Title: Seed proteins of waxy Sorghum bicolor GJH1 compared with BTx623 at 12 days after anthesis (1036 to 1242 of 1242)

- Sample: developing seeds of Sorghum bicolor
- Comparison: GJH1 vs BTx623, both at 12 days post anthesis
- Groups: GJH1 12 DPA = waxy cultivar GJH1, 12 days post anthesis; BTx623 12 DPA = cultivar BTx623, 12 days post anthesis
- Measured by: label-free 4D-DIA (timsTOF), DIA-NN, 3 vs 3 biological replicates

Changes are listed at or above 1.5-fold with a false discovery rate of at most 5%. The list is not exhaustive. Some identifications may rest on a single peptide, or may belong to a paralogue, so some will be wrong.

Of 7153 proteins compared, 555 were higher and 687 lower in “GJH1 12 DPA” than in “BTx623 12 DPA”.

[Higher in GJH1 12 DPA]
SORBI_3006G150600 (Peptidase M20 dimerisation domain-containing protein): 1.5x, 3/3 agree, q=0.007; SORBI_3001G004700 (Uncharacterized protein): 1.5x, 3/3 agree, q=0.03; SORBI_3001G063800 (MD-2-related lipid-recognition domain-containing protein): 1.5x, 3/3 agree, q=0.03; SORBI_3010G265300 (AAA+ ATPase domain-containing protein): 1.5x, 3/3 agree, q=0.01; SORBI_3001G469300 (Cupin type-1 domain-containing protein): 1.5x, 3/3 agree, q=0.05; SORBI_3009G203500 (Phosphotransferase): 1.5x, 3/3 agree, q=0.003; SORBI_3003G400400 (Cystatin domain-containing protein): 1.5x, 3/3 agree, q=0.02; SORBI_3010G248100 (Exocyst subunit Exo70 family protein): 1.5x, 3/3 agree, q=0.02; SORBI_3001G088200 (Strictosidine synthase conserved region domain-containing protein): 1.5x, 3/3 agree, q=0.004; SORBI_3003G267800 (RanBD1 domain-containing protein): 1.5x, 3/3 agree, q=0.03; SORBI_3001G028100 (RNA helicase): 1.5x, 3/3 agree, q=0.02; SORBI_3001G397000 (Argininosuccinate lyase): 1.5x, 3/3 agree, q=0.003; SORBI_3006G108600 (Prohibitin): 1.5x, 3/3 agree, q=0.005.
SORBI_3003G103200 (Peroxisomal membrane protein PEX14): 1.5x, 3/3 agree, q=0.02; SORBI_3001G364800 (Mo25 family protein): 1.5x, 3/3 agree, q=0.02; SORBI_3004G356700 (oligopeptidase A): 1.5x, 3/3 agree, q=0.003; SORBI_3003G143700 (ATP citrate synthase): 1.5x, 3/3 agree, q=0.002; SORBI_3004G210000 (ACT domain-containing protein): 1.5x, 3/3 agree, q=0.01; SORBI_3010G060701 (Heparanase-like protein 3): 1.5x, 3/3 agree, q=0.03; SORBI_3006G108832 (GTD-binding domain-containing protein): 1.5x, 3/3 agree, q=0.02; SORBI_3004G120150 (ATPase F1/V1/A1 complex alpha/beta subunit N-terminal domain-containing protein): 1.5x, 3/3 agree, q=0.03; SORBI_3001G154400 (Expp1 protein): 1.5x, 3/3 agree, q=0.03; SORBI_3002G118000 (Uncharacterized protein): 1.5x, 3/3 agree, q=0.003; SORBI_3004G153600 (Exocyst subunit Exo70 family protein): 1.5x, 3/3 agree, q=0.01; SORBI_3006G240800 (TH1 domain-containing protein): 1.5x, 3/3 agree, q=0.05; SORBI_3009G199700 (Uncharacterized protein): 1.5x, 3/3 agree, q=0.003.
SORBI_3006G257500 (Fe2OG dioxygenase domain-containing protein): 1.5x, 3/3 agree, q=0.04; SORBI_3006G259900 (Reticulon-like protein): 1.5x, 3/3 agree, q=0.01; SORBI_3010G262300 (DUF1640 domain-containing protein): 1.5x, 3/3 agree, q=0.02; SORBI_3003G247100 (Peptidase A1 domain-containing protein): 1.5x, 3/3 agree, q=0.006; SORBI_3004G061400 (Calcium-transporting ATPase): 1.5x, 3/3 agree, q=0.02; SORBI_3001G112600 (Actin-1): 1.5x, 3/3 agree, q=0.007; SORBI_3006G225300 (Peroxisome biogenesis protein 22): 1.5x, 3/3 agree, q=0.01; SORBI_3009G209900 (Uncharacterized protein): 1.5x, 3/3 agree, q=0.007; SORBI_3009G066900 (Uncharacterized protein): 1.5x, 3/3 agree, q=0.003; SORBI_3010G079700 (Fe2OG dioxygenase domain-containing protein): 1.5x, 3/3 agree, q=0.04; SORBI_3007G224100 (Histidine kinase/HSP90-like ATPase domain-containing protein): 1.5x, 3/3 agree, q=0.003.

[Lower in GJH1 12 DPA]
atpE (ATP synthase epsilon chain, chloroplastic): 1.7x, 3/3 agree, q=0.009; SORBI_3008G057100 (Aspartic proteinase Asp1): 1.7x, 3/3 agree, q=0.05; SORBI_3004G037900 (GHMP kinase N-terminal domain-containing protein): 1.7x, 3/3 agree, q=0.004; SORBI_3001G408400 (Phosphatidic acid phosphatase type 2/haloperoxidase domain-containing protein): 1.7x, 3/3 agree, q=0.01; SORBI_3010G104900 (EF-hand domain-containing protein): 1.7x, 3/3 agree, q=0.006; SORBI_3003G349000 (RuvB-like helicase): 1.7x, 3/3 agree, q=0.02; SORBI_3007G212400 (PsbP C-terminal domain-containing protein): 1.7x, 3/3 agree, q=0.02; SORBI_3003G381900 (2-C-methyl-D-erythritol 4-phosphate cytidylyltransferase, chloroplastic): 1.7x, 3/3 agree, q=0.004; SORBI_3009G070700 (Acid phosphatase): 1.7x, 3/3 agree, q=0.01; SORBI_3003G247300 (GBF-interacting protein 1 N-terminal domain-containing protein): 1.7x, 3/3 agree, q=0.03; SORBI_3006G126900 (Nucleoporin autopeptidase): 1.7x, 3/3 agree, q=0.006.
SORBI_3004G018200 (Uncharacterized protein): 1.7x, 3/3 agree, q=0.002; SORBI_3007G166200 (malate dehydrogenase (NADP(+))): 1.7x, 3/3 agree, q=0.03; SORBI_3008G127100 (CTP synthase): 1.7x, 3/3 agree, q=0.002; SORBI_3002G301700 (Amidase domain-containing protein): 1.7x, 3/3 agree, q=0.004; SORBI_3003G052500 (Photosystem I reaction center subunit XI, chloroplastic): 1.7x, 3/3 agree, q=0.01; SORBI_3004G283600 (Uncharacterized protein): 1.7x, 3/3 agree, q=0.005; SORBI_3004G095300 (RRM domain-containing protein): 1.7x, 3/3 agree, q=0.003; SORBI_3009G161900 (Uncharacterized protein): 1.7x, 3/3 agree, q=0.01; SORBI_3007G198000 (DOMON domain-containing protein): 1.7x, 3/3 agree, q=0.007; SORBI_3004G139700 (Uncharacterized protein): 1.7x, 3/3 agree, q=0.006; SORBI_3004G001300 (glycerate dehydrogenase): 1.7x, 3/3 agree, q=0.01.
SORBI_3006G041100 (NTF2 domain-containing protein): 1.7x, 3/3 agree, q=0.001; SORBI_3003G128700 (Flavin-containing monooxygenase): 1.7x, 3/3 agree, q=0.05; ALDH2a (Mitochondrial aldehyde dehydrogenase): 1.7x, 3/3 agree, q=0.001; SORBI_3009G004100 (Phosphoribulokinase/uridine kinase domain-containing protein): 1.7x, 3/3 agree, q=0.03; SORBI_3009G232100 (FAS1 domain-containing protein): 1.7x, 3/3 agree, q=0.03; psbC (Photosystem II CP43 reaction center protein): 1.7x, 3/3 agree, q=0.02; SORBI_3009G050100 (RRM domain-containing protein): 1.7x, 3/3 agree, q=0.04; SORBI_3002G403400 (Histone H2B): 1.7x, 3/3 agree, q=0.002; SORBI_3K041900 (COP1-interacting protein 7): 1.7x, 3/3 agree, q=0.02; SORBI_3010G272800 (AAA+ ATPase domain-containing protein): 1.7x, 3/3 agree, q=0.01; SORBI_3002G088000 (Glycosyltransferase): 1.7x, 3/3 agree, q=0.006.
SORBI_3002G033400 (Ferredoxin--NADP reductase, chloroplastic): 1.7x, 3/3 agree, q=0.002; SORBI_3003G436700 (Plectin/eS10 N-terminal domain-containing protein): 1.7x, 3/3 agree, q=0.001; SORBI_3004G286200 (DUF632 domain-containing protein): 1.7x, 3/3 agree, q=0.02; SORBI_3003G151000 (FAM192A/Fyv6 N-terminal domain-containing protein): 1.7x, 3/3 agree, q=0.04; SORBI_3006G231266 (Uncharacterized protein): 1.7x, 3/3 agree, q=0.005; SORBI_3001G341800 (VWFA domain-containing protein): 1.7x, 3/3 agree, q=0.03; SORBI_3001G427000 (Large ribosomal subunit protein uL4c): 1.7x, 3/3 agree, q=0.04; SORBI_3003G355800 (Bowman-Birk serine protease inhibitors family domain-containing protein): 1.7x, 3/3 agree, q=0.002; SORBI_3001G142200 (glucan endo-1,3-beta-D-glucosidase): 1.6x, 3/3 agree, q=0.01; SORBI_3006G105300 (Uncharacterized protein): 1.6x, 3/3 agree, q=0.004; SORBI_3002G293100 (C2H2-type domain-containing protein): 1.6x, 3/3 agree, q=0.03.
SORBI_3005G011300 (Peroxidase): 1.6x, 3/3 agree, q=0.04; SORBI_3004G025800 (ribose-phosphate diphosphokinase): 1.6x, 3/3 agree, q=0.02; SORBI_3003G123000 (Splicing factor 3A subunit 1): 1.6x, 3/3 agree, q=0.02; SORBI_3008G053200 (Fructose-bisphosphate aldolase): 1.6x, 3/3 agree, q=0.007; SORBI_3006G201400 (Seed specific protein Bn15D1B): 1.6x, 3/3 agree, q=0.009; SORBI_3008G152600 (LIM zinc-binding domain-containing protein): 1.6x, 3/3 agree, q=0.02; SORBI_3008G123500 (J domain-containing protein): 1.6x, 3/3 agree, q=0.01; psbF (Cytochrome b559 subunit beta): 1.6x, 3/3 agree, q=0.007; SORBI_3006G176700 (Uncharacterized protein): 1.6x, 3/3 agree, q=0.05; SORBI_3002G217200 (Uncharacterized protein): 1.6x, 3/3 agree, q=0.02; SORBI_3001G309100 (CCHC-type domain-containing protein): 1.6x, 2/2 agree, q=0.03.
SORBI_3003G434600 (FAD dependent oxidoreductase domain-containing protein): 1.6x, 3/3 agree, q=0.003; SORBI_3009G068700 (glutamine--tRNA ligase): 1.6x, 3/3 agree, q=0.005; SORBI_3004G211833 (Cytochrome c oxidase subunit): 1.6x, 3/3 agree, q=0.01; SORBI_3003G008900 (Uncharacterized protein): 1.6x, 3/3 agree, q=0.005; SORBI_3009G055100 (Peroxidase): 1.6x, 3/3 agree, q=0.04; SORBI_3003G276400 (alpha-amylase): 1.6x, 3/3 agree, q=0.004; SORBI_3007G116950 (peptidylprolyl isomerase): 1.6x, 3/3 agree, q=0.04; SORBI_3002G139200 (Uncharacterized protein): 1.6x, 3/3 agree, q=0.04; SORBI_3007G136900 (Chlorophyll a-b binding protein, chloroplastic): 1.6x, 3/3 agree, q=0.03; SORBI_3006G002400 (Amidase domain-containing protein): 1.6x, 3/3 agree, q=0.01; SORBI_3002G256000 (Enoyl reductase (ER) domain-containing protein): 1.6x, 3/3 agree, q=0.02.
SORBI_3003G358300 (ubiquitinyl hydrolase 1): 1.6x, 3/3 agree, q=0.03; SORBI_3002G050900 (Cell wall hydroxyproline-rich glycoprotein): 1.6x, 3/3 agree, q=0.02; SORBI_3008G075200 (3-deoxy-8-phosphooctulonate synthase): 1.6x, 3/3 agree, q=0.003; SORBI_3001G420200 (RRM domain-containing protein): 1.6x, 3/3 agree, q=0.007; SORBI_3004G011566 (Catalase): 1.6x, 3/3 agree, q=0.02; SORBI_3003G427100 (Uncharacterized protein): 1.6x, 3/3 agree, q=0.03; SORBI_3003G229200 (Cytochrome P450): 1.6x, 3/3 agree, q=0.01; SORBI_3010G193800 (C3H1-type domain-containing protein): 1.6x, 3/3 agree, q=0.006; SORBI_3003G179100 (Pre-mRNA-processing protein 40A): 1.6x, 3/3 agree, q=0.008; SORBI_3007G017400 (RRM domain-containing protein): 1.6x, 3/3 agree, q=0.02; SORBI_3006G106600 (ArsA/GET3 Anion-transporting ATPase-like domain-containing protein): 1.6x, 3/3 agree, q=0.02.
SORBI_3009G091850 (Uncharacterized protein): 1.6x, 3/3 agree, q=0.02; SORBI_3007G067700 (RRM domain-containing protein): 1.6x, 3/3 agree, q=0.02; SORBI_3001G428400 (Matrin-type domain-containing protein): 1.6x, 3/3 agree, q=0.04; SORBI_3006G226500 (Nucleolar protein 10): 1.6x, 3/3 agree, q=0.03; SORBI_3004G268200 (Uncharacterized protein): 1.6x, 2/2 agree, q=0.05; SORBI_3003G078400 (Peptidase A1 domain-containing protein): 1.6x, 3/3 agree, q=0.02; SORBI_3002G008500 (Purple acid phosphatase): 1.6x, 3/3 agree, q=0.01; SORBI_3009G034700 (Aspartic proteinase): 1.6x, 3/3 agree, q=0.004; SORBI_3001G535600 (Bifunctional inhibitor/plant lipid transfer protein/seed storage helical domain-containing protein): 1.6x, 3/3 agree, q=0.04; SORBI_3005G204200 (Prokaryotic-type class I peptide chain release factors domain-containing protein): 1.6x, 3/3 agree, q=0.05; SORBI_3003G370000 (Photosystem II 22 kDa protein, chloroplastic): 1.6x, 3/3 agree, q=0.02.
SORBI_3001G503500 (E2 ubiquitin-conjugating enzyme): 1.6x, 3/3 agree, q=0.02; SORBI_3010G088000 (RRM domain-containing protein): 1.6x, 3/3 agree, q=0.02; SORBI_3010G169600 (EF-hand domain-containing protein): 1.6x, 3/3 agree, q=0.01; rpl2-A (Large ribosomal subunit protein uL2cz/uL2cy): 1.6x, 3/3 agree, q=0.02; SORBI_3002G401000 (Uncharacterized protein): 1.6x, 3/3 agree, q=0.03; SORBI_3004G175500 (L-ascorbate peroxidase): 1.6x, 3/3 agree, q=0.01; SORBI_3003G227800 (Cytochrome P450): 1.6x, 3/3 agree, q=0.005; SR32 (Arginine/serine-rich splicing factor SR32 transcript I): 1.6x, 3/3 agree, q=0.004; SORBI_3002G030500 (Reticulon-like protein): 1.6x, 3/3 agree, q=0.02; SORBI_3010G190700 (Alpha-L-arabinofuranosidase B arabinose-binding domain-containing protein): 1.6x, 3/3 agree, q=0.003; SORBI_3003G241300 (NmrA-like domain-containing protein): 1.6x, 3/3 agree, q=0.004.
SORBI_3006G165400 (Glutamate dehydrogenase): 1.6x, 3/3 agree, q=0.004; SORBI_3004G074900 (PP2A regulatory subunit B'' EF-hand domain-containing protein): 1.6x, 3/3 agree, q=0.02; SORBI_3007G046200 (Paf1 complex protein): 1.6x, 3/3 agree, q=0.03; atpA (ATP synthase subunit alpha, chloroplastic): 1.6x, 3/3 agree, q=0.006; SORBI_3010G052200 (Caffeoyl-CoA O-methyltransferase): 1.6x, 3/3 agree, q=0.005; SORBI_3010G099100 (CREG-like beta-barrel domain-containing protein): 1.6x, 3/3 agree, q=0.04; SORBI_3009G021300 (Dirigent protein): 1.6x, 3/3 agree, q=0.01; SORBI_3005G064800 (Aldehyde dehydrogenase): 1.6x, 3/3 agree, q=0.003; SORBI_3008G113000 (Purple acid phosphatase): 1.6x, 3/3 agree, q=0.007; SORBI_3009G138300 (Beta-hexosaminidase): 1.6x, 3/3 agree, q=0.003; SORBI_3001G280000 (Serine carboxypeptidase-like 19): 1.6x, 3/3 agree, q=0.02.
SORBI_3004G353200 (PCI domain-containing protein): 1.5x, 3/3 agree, q=0.03; SORBI_3005G213300 (Retrovirus-related Pol polyprotein from transposon TNT 1-94-like beta-barrel domain-containing protein): 1.5x, 3/3 agree, q=0.01; SORBI_3002G271200 (UDP-glucose 4-epimerase): 1.5x, 3/3 agree, q=0.009; SORBI_3003G004300 (K Homology domain-containing protein): 1.5x, 3/3 agree, q=0.03; SORBI_3001G433200 (Beta-galactosidase): 1.5x, 3/3 agree, q=0.006; SORBI_3002G224800 (Alpha/beta hydrolase fold-3 domain-containing protein): 1.5x, 3/3 agree, q=0.008; SORBI_3010G205200 (Purple acid phosphatase): 1.5x, 3/3 agree, q=0.01; SORBI_3001G397400 (4-coumarate--CoA ligase): 1.5x, 3/3 agree, q=0.007; SORBI_3001G101900 (SCP domain-containing protein): 1.5x, 3/3 agree, q=0.005; SORBI_3009G191200 (40S ribosomal protein S15): 1.5x, 3/3 agree, q=0.03; SORBI_3003G323500 (protein-disulfide reductase): 1.5x, 3/3 agree, q=0.02.
SORBI_3003G005800 (Salt stress root protein RS1): 1.5x, 3/3 agree, q=0.004; SORBI_3003G071600 (3-oxo-5-alpha-steroid 4-dehydrogenase C-terminal domain-containing protein): 1.5x, 3/3 agree, q=0.02; SORBI_3004G275600 (Acetylornithine deacetylase): 1.5x, 3/3 agree, q=0.002; SORBI_3009G209100 (Hyaluronan/mRNA-binding protein domain-containing protein): 1.5x, 3/3 agree, q=0.003; SORBI_3003G151600 (S-adenosylmethionine synthase): 1.5x, 3/3 agree, q=0.002; SORBI_3003G416300 (glutathione transferase): 1.5x, 3/3 agree, q=0.006; SORBI_3007G189000 (ubiquitinyl hydrolase 1): 1.5x, 3/3 agree, q=0.006; SORBI_3009G243100 (Peroxisomal membrane protein PEX14): 1.5x, 3/3 agree, q=0.02; SORBI_3004G323600 (mitogen-activated protein kinase kinase): 1.5x, 3/3 agree, q=0.04; SORBI_3007G004700 (Ferredoxin): 1.5x, 3/3 agree, q=0.007; SORBI_3002G338100 (Uncharacterized protein): 1.5x, 3/3 agree, q=0.03.
SORBI_3005G098700 (GH18 domain-containing protein): 1.5x, 3/3 agree, q=0.01; SORBI_3002G306400 (RanBP2-type domain-containing protein): 1.5x, 3/3 agree, q=0.01; SORBI_3003G150200 (Serine aminopeptidase S33 domain-containing protein): 1.5x, 3/3 agree, q=0.01; SORBI_3001G201500 (RNA helicase): 1.5x, 3/3 agree, q=0.03; SORBI_3002G355500 (C2 domain-containing protein): 1.5x, 3/3 agree, q=0.01; SORBI_3002G101300 (Uncharacterized protein): 1.5x, 3/3 agree, q=0.006; SORBI_3003G411000 (GST C-terminal domain-containing protein): 1.5x, 3/3 agree, q=0.003; SORBI_3003G130800 (Pyruvate kinase): 1.5x, 3/3 agree, q=0.02; SORBI_3006G158700 (Short-chain dehydrogenase/reductase): 1.5x, 3/3 agree, q=0.01; SORBI_3009G254200 (DYW domain-containing protein): 1.5x, 3/3 agree, q=0.04; SORBI_3001G081400 (Protein arginine N-methyltransferase 2): 1.5x, 2/2 agree, q=0.04.
SORBI_3009G240600 (Phospholipase A1): 1.5x, 3/3 agree, q=0.02; SORBI_3004G339900 (Uncharacterized protein): 1.5x, 3/3 agree, q=0.03; SORBI_3003G022300 (Heme-binding protein 2): 1.5x, 3/3 agree, q=0.03; SORBI_3006G005400 (VWFA domain-containing protein): 1.5x, 3/3 agree, q=0.02; SORBI_3004G161600 (Histone-binding protein RBBP4 N-terminal domain-containing protein): 1.5x, 3/3 agree, q=0.02; SORBI_3004G167700 (Pectinesterase inhibitor domain-containing protein): 1.5x, 3/3 agree, q=0.02; SORBI_3003G434900 (RING-type domain-containing protein): 1.5x, 3/3 agree, q=0.04; SORBI_3004G224766 (Carboxypeptidase): 1.5x, 3/3 agree, q=0.02; SORBI_3006G059500 (Uncharacterized protein): 1.5x, 3/3 agree, q=0.02; SORBI_3003G266600 (phosphoethanolamine N-methyltransferase): 1.5x, 3/3 agree, q=0.009; SORBI_3007G142100 (Uncharacterized protein): 1.5x, 3/3 agree, q=0.02.
SORBI_3003G150900 (Protein transport protein SEC23): 1.5x, 3/3 agree, q=0.01; SORBI_3002G125900 (ORM1-like protein 3): 1.5x, 3/3 agree, q=0.02; SORBI_3007G051700 (CTLH domain-containing protein): 1.5x, 3/3 agree, q=0.02; SORBI_3006G165000 (RRM domain-containing protein): 1.5x, 3/3 agree, q=0.01; SORBI_3004G151200 (NTF2 domain-containing protein): 1.5x, 3/3 agree, q=0.005; SORBI_3008G138600 (Uncharacterized protein): 1.5x, 3/3 agree, q=0.01; SORBI_3001G282700 (CSC1-like protein): 1.5x, 3/3 agree, q=0.01; SORBI_3002G145800 (Flowering time control protein FCA): 1.5x, 3/3 agree, q=0.009; SORBI_3005G058400 (Uncharacterized protein): 1.5x, 3/3 agree, q=0.03; SORBI_3001G500800 (4-coumarate--CoA ligase): 1.5x, 3/3 agree, q=0.03; SORBI_3010G003100 (Monocopper oxidase-like protein SKU5): 1.5x, 3/3 agree, q=0.007.
SORBI_3003G374100 (beta-galactosidase): 1.5x, 3/3 agree, q=0.009; SORBI_3001G224200 (RRM domain-containing protein): 1.5x, 3/3 agree, q=0.009; SORBI_3004G103700 (Large ribosomal subunit protein uL16y): 1.5x, 3/3 agree, q=0.007; MOCS3 (Adenylyltransferase and sulfurtransferase MOCS3): 1.5x, 3/3 agree, q=0.02; SORBI_3003G260000 (Uncharacterized protein): 1.5x, 3/3 agree, q=0.03.